**Homocysteine inducible ER protein with ubiquitin like domain 1 (Herpud1), Rattus norvegicus**

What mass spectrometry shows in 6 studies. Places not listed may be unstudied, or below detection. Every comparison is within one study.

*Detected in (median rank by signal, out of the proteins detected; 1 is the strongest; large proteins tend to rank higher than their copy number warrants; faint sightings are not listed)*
submandibular gland [#2200 of 4700 (1 study)]
liver [#2300 of 4600 (3 studies, 1700 to 2900)]
INS-1E cells [#5000 of 10000 (1 study)]

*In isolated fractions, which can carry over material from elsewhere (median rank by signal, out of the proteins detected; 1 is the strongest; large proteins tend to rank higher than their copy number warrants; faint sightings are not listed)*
INS-1E cells, membranes [#2600 of 9300 (1 study)]

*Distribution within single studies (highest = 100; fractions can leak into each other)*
fractions of INS-1E cells: membranes 100, whole 31, nucleus 15

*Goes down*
Tbx18 transduction vs GFP transduction — neonatal rat ventricular myocytes in culture — 1.3x (n=5)

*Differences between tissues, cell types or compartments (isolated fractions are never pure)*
membrane fraction vs total lysate — Rattus norvegicus INS-1E cells — 2.4x higher (n=3)
nucleus vs total lysate — Rattus norvegicus INS-1E cells — 2.1x lower (n=3)